## Macaca fascicularis NADH dehydrogenase [ubiquinone] 1 beta subcomplex subunit 5, mitochondrial (NDUFB5)

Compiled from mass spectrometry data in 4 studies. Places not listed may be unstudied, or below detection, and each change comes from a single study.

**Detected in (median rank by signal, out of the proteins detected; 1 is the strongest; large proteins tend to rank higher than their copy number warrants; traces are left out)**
• cerebral cortex	rank 750 of 5300 (1 study)
• sperm	rank 620 of 1500 (1 study)
• spinal cord	rank 1400 of 5200 (1 study)
• liver	rank 2300 of 4300 (1 study)

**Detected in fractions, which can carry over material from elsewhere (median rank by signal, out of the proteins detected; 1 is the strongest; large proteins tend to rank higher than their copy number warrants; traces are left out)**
• cerebral cortex, synaptosomes	rank 840 of 7900 (1 study)